## Sus scrofa TBRG4 FAST kinase domain-containing protein 4

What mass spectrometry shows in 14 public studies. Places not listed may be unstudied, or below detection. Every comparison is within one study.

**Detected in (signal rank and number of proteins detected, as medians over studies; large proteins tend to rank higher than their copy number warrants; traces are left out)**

- cecum; #480 of 3500 (1 study)
- anterior pituitary cells; #750 of 6400 (1 study)
- jejunum; #560 of 3500 (1 study)
- proximal colon; #660 of 3500 (1 study)
- granulosa cells; #700 of 3100 (1 study)
- left ventricle; #1300 of 5000 (1 study)
- distal colon; #1100 of 3200 (1 study)
- ileum; #1200 of 3300 (1 study)
- right ventricle; #1400 of 5000 (1 study)
- pancreatic ductal organoids; #2000 of 8300 (1 study)
- right atrium; #1700 of 5200 (1 study)
- left atrium; #1800 of 5200 (1 study)
- duodenum; #1500 of 3500 (1 study)
- heart left ventricle; #1600 of 3500 (1 study)
- stomach pylorus; #1600 of 3000 (1 study)
- kidney; #1900 of 3300 (1 study)
- caudate nucleus; #2600 of 5100 (1 study)
- longissimus dorsi muscle; #2700 of 5100 (1 study)
- liver; #3100 of 5600 (1 study)
- pituitary gland; #3500 of 6400 (1 study)
- cerebral cortex; #3100 of 4600 (1 study)
- endometrium; #3400 of 5100 (1 study)
- pancreas; #4300 of 6500 (2 studies, 3900 to 4700)

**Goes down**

- 6 months vs 0 months old, large-body Lijiang pigs [longissimus dorsi muscle of large-body Lijiang pigs]: 2-fold (n=3)
- 6 months vs 0 months old, small-body Lijiang pigs [longissimus dorsi muscle of small-body Lijiang pigs]: 2.8-fold (n=3)